# mlo3 mRNA export protein mlo3, Schizosaccharomyces pombe [Q09330]

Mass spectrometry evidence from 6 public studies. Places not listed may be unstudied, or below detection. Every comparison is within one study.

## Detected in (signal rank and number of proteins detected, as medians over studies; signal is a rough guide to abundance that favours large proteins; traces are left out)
cultured cells  #350 of 1800 (4 studies, 190 to 790)

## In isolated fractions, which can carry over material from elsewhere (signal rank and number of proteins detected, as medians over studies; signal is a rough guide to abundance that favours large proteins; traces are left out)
cultured cells, culture medium  #130 of 2800 (1 study)

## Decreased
culture medium of Schizosaccharomyces pombe cells grown in defined synthetic medium for 12 h | phosphate starvation for 12 h vs phosphate-replete medium | 1.7× (n=3)

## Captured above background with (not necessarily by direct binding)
anti-GFP pull-downs from fission yeast cells | Hap2-GFP pull-down vs untagged control | 2.1× (n=3)